Title: Human blood plasma depleted of abundant proteins, from colorectal cancer patients and healthy adults (rows 1–183 of 549)

Blood plasma was collected before any treatment from adults with colorectal cancer and from healthy subjects. Before digestion it was passed through an antibody column that removes the 14 most abundant plasma proteins, including albumin, immunoglobulins, apolipoprotein A-I, alpha-1-antitrypsin, haptoglobin, fibrinogen and transferrin. Removing them lets the mass spectrometer reach less abundant proteins such as candidate cancer biomarkers. Cancer and healthy samples are pooled here to describe the depleted plasma proteome as a whole.

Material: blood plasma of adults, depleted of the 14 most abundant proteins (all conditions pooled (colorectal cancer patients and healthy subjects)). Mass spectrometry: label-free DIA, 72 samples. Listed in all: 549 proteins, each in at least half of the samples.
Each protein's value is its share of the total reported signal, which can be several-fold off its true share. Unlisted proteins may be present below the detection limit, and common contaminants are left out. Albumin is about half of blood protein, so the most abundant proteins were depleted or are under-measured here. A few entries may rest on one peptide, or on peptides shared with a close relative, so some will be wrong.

symbol	name	abundance (%)
HPX	Hemopexin	12
APOA1	Apolipoprotein A-I	11
C3	Complement C3	5.4
ALB	Albumin	4.9
GC	Vitamin D-binding protein	3
APOH	Beta-2-glycoprotein 1	2.8
SERPINA3	Alpha-1-antichymotrypsin	2.7
CFH	Complement factor H	2.6
AHSG	Alpha-2-HS-glycoprotein	2.4
CP	Ceruloplasmin	2.3
A1BG	Alpha-1B-glycoprotein	2.2
SERPING1	Plasma protease C1 inhibitor	2.1
VTN	Vitronectin	2
C4A/C4B	Complement C4-A	1.8
SERPINC1	Antithrombin-III	1.7
APOB	Apolipoprotein B-100	1.7
CFB	Complement factor B	1.6
PLG	Plasminogen	1.6
APOA2	Apolipoprotein A-II	1.5
ITIH2	Inter-alpha-trypsin inhibitor heavy chain H2	1.4
ITIH4	Inter-alpha-trypsin inhibitor heavy chain H4	1.4
KNG1	Kininogen-1	1.3
APOA4	Apolipoprotein A-IV	1.2
AZGP1	Zinc-alpha-2-glycoprotein	1.1
C4BPA	C4b-binding protein alpha chain	1.1
F2	Prothrombin	1.1
ITIH1	Inter-alpha-trypsin inhibitor heavy chain H1	1.1
AMBP	Protein AMBP	1.1
AGT	Angiotensinogen	0.91
HRG	Histidine-rich glycoprotein	0.9
TTR	Transthyretin	0.77
AFM	Afamin	0.72
APOE	Apolipoprotein E	0.7
APOC3	Apolipoprotein C-III	0.7
C1QC	Complement C1q subcomponent subunit C	0.65
FN1	Fibronectin	0.62
SAA4	Serum amyloid A-4 protein	0.61
LRG1	Leucine-rich alpha-2-glycoprotein	0.6
C4B	Complement C4-B	0.55
SERPIND1	Heparin cofactor 2	0.54
CLU	Clusterin	0.51
C1S	Complement C1s subcomponent	0.47
APCS	Serum amyloid P-component	0.47
C9	Complement component C9	0.46
SERPINA6	Corticosteroid-binding globulin	0.46
RBP4	Retinol-binding protein 4	0.44
SERPINF2	Alpha-2-antiplasmin	0.42
C1QB	Complement C1q subcomponent subunit B	0.38
IGKC	Immunoglobulin kappa constant	0.34
C1R	Complement C1r subcomponent	0.33
CFI	Complement factor I	0.32
PON1	Serum paraoxonase/arylesterase 1	0.31
LUM	Lumican	0.31
APOD	Apolipoprotein D	0.29
APOC2	Apolipoprotein C-II	0.29
APOC1	Apolipoprotein C-I	0.28
PGLYRP2	N-acetylmuramoyl-L-alanine amidase	0.27
KLKB1	Plasma kallikrein	0.27
C5	Complement C5	0.27
PROS1	Vitamin K-dependent protein S	0.26
GSN	Gelsolin	0.26
C8A	Complement component C8 alpha chain	0.22
SERPINF1	Pigment epithelium-derived factor	0.22
IGHG1	Immunoglobulin heavy constant gamma 1	0.22
IGHG2/IGHG3/IGHG4	Immunoglobulin heavy constant gamma 2	0.2
TF	Serotransferrin	0.18
IGHA1/IGHA2	Immunoglobulin heavy constant alpha 1	0.18
C1QA	Complement C1q subcomponent subunit A	0.18
FCN3	Ficolin-3	0.17
SERPINA1	Alpha-1-antitrypsin	0.17
ITIH3	Inter-alpha-trypsin inhibitor heavy chain H3	0.17
C7	Complement component C7	0.16
F12	Coagulation factor XII	0.16
IGFALS	Insulin-like growth factor-binding protein complex acid labile subunit	0.16
CPN2	Carboxypeptidase N subunit 2	0.16
C8G	Complement component C8 gamma chain	0.15
GPX3	Glutathione peroxidase 3	0.14
SERPINA4	Kallistatin	0.14
APOM	Apolipoprotein M	0.13
C6	Complement component C6	0.13
HP	Haptoglobin	0.12
C4BPB	C4b-binding protein beta chain	0.12
CLEC3B	Tetranectin	0.11
PPBP	Platelet basic protein	0.11
CFP	Properdin	0.1
HABP2	Factor VII-activating protease	0.1
IGLC7	Immunoglobulin lambda constant 7	0.093
ATRN	Attractin	0.092
IGHA2	Immunoglobulin heavy constant alpha 2	0.091
IGFBP3	Insulin-like growth factor-binding protein 3	0.091
SELENOP	Selenoprotein P	0.09
C2	Complement C2	0.089
SERPINA7	Thyroxine-binding globulin	0.084
PON3	Serum paraoxonase/lactonase 3	0.083
F10	Coagulation factor X	0.083
C8B	Complement component C8 beta chain	0.082
F9	Coagulation factor IX	0.079
F5	Coagulation factor V	0.07
ECM1	Extracellular matrix protein 1	0.069
ORM1/ORM2	Alpha-1-acid glycoprotein 1	0.067
A2M	Alpha-2-macroglobulin	0.067
APOL1	Apolipoprotein L1	0.066
SHBG	Sex hormone-binding globulin	0.064
CPN1	Carboxypeptidase N catalytic chain	0.063
CPB2	Carboxypeptidase B2	0.063
BTD	Biotinidase	0.061
ORM2	Alpha-1-acid glycoprotein 2	0.061
FGA	Fibrinogen alpha chain	0.059
FBLN1	Fibulin-1	0.059
FETUB	Fetuin-B	0.058
F13A1	Coagulation factor XIII A chain	0.058
LGALS3BP	Galectin-3-binding protein	0.058
MASP2	Mannan-binding lectin serine protease 2	0.056
IGHM	Immunoglobulin heavy constant mu	0.055
POTEI	POTE ankyrin domain family member I	0.053
F13B	Coagulation factor XIII B chain	0.052
CFHR1/CFHR5	Complement factor H-related protein 1	0.049
CFHR2/CFHR1	Complement factor H-related protein 2	0.048
PF4/PF4V1	Platelet factor 4	0.046
APOC4	Apolipoprotein C-IV	0.044
DEFA1/DEFA3	Neutrophil defensin 1	0.044
CNDP1	Beta-Ala-His dipeptidase	0.044
IGHV3-72	Immunoglobulin heavy variable 3-72	0.044
MST1	Hepatocyte growth factor-like protein	0.043
BCHE	Cholinesterase	0.043
HGFAC	Hepatocyte growth factor activator serine protease	0.043
LCAT	Phosphatidylcholine-sterol acyltransferase	0.042
LPA	Apolipoprotein(a)	0.042
IGF2	Insulin-like growth factor 2	0.041
GPLD1	Phosphatidylinositol-glycan-specific phospholipase D	0.036
MASP1	Mannan-binding lectin serine protease 1	0.036
SELL	L-selectin	0.035
MBL2	Mannose-binding protein C	0.035
CFD	Complement factor D	0.033
C1RL	Complement C1r subcomponent-like protein	0.032
APOF	Apolipoprotein F	0.032
SERPINA5	Plasma serine protease inhibitor	0.031
PZP	Pregnancy zone protein	0.028
CD5L	CD5 antigen-like	0.028
PLTP	Phospholipid transfer protein	0.026
SERPINA10	Protein Z-dependent protease inhibitor	0.026
FGB	Fibrinogen beta chain	0.026
IGKV1D-33		0.026
VWF	von Willebrand factor	0.025
ACTB/ACTA2/ACTG1	Actin, cytoplasmic 1	0.025
GP1BA	Platelet glycoprotein Ib alpha chain	0.025
TFRC	Transferrin receptor protein 1	0.024
PRG4	Proteoglycan 4	0.024
IGHV3-35	Probable non-functional immunoglobulin heavy variable 3-35	0.024
CD14	Monocyte differentiation antigen CD14	0.023
PROZ	Vitamin K-dependent protein Z	0.023
LAMP2	Lysosome-associated membrane glycoprotein 2	0.022
CD44	CD44 antigen	0.022
IGKV3-7	Probable non-functional immunoglobulin kappa variable 3-7	0.021
CDH5	Cadherin-5	0.021
FCGR3A	Low affinity immunoglobulin gamma Fc region receptor III-A	0.021
FCGBP	IgGFc-binding protein	0.02
CST3	Cystatin-C	0.02
IGHV3-64	Immunoglobulin heavy variable 3-64	0.02
RASSF5	Ras association domain-containing protein 5	0.02
CFHR5	Complement factor H-related protein 5	0.02
QSOX1	Sulfhydryl oxidase 1	0.02
F11	Coagulation factor XI	0.02
PROC	Vitamin K-dependent protein C	0.019
CFHR3/CFHR4	Complement factor H-related protein 3	0.018
F7	Coagulation factor VII	0.018
PTGDS	Prostaglandin-H2 D-isomerase	0.018
HBD/HBB/HBG1	Hemoglobin subunit delta	0.017
CFHR4	Complement factor H-related protein 4	0.017
FGG	Fibrinogen gamma chain	0.017
ADIPOQ	Adiponectin	0.015
LBP	Lipopolysaccharide-binding protein	0.014
HBB	Hemoglobin subunit beta	0.014
CA1	Carbonic anhydrase 1	0.014
SAA1	Serum amyloid A-1 protein	0.013
PI16	Peptidase inhibitor 16	0.013
VASN	Vasorin	0.013
LDHB	L-lactate dehydrogenase B chain	0.013
LYZ	Lysozyme C	0.012
THBS1	Thrombospondin-1	0.012
IGLL5	Immunoglobulin lambda-like polypeptide 5	0.011
S100A8	Protein S100-A8	0.011
THBS4/COMP	Thrombospondin-4	0.011

Hemopexin leads the list, followed by complement components, protease inhibitors of the serpin and inter-alpha-trypsin inhibitor families, and apolipoproteins, all typical of plasma once its dominant proteins are removed. Apolipoprotein A-I and albumin still rank near the top because depletion is incomplete, so the levels of depletion targets do not reflect their true plasma amounts. Values are each protein's share of the total measured intensity, not concentrations. Leucine-rich alpha-2-glycoprotein and complement C9, both proposed as colorectal cancer markers, are readily detected.